Title: NAPE 22:6_18:3

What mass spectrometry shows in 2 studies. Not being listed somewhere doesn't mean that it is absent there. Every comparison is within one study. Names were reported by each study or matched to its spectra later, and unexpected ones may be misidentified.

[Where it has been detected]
• liver (Mus musculus) | 1 study

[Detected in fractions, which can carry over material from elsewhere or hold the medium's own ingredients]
• skeletal muscle, mitochondria (Mus musculus) | 1 study

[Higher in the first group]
• LPS (5 h) vs vehicle [liver of pregnant mice at gestational day 17]: 1.5x (n=7)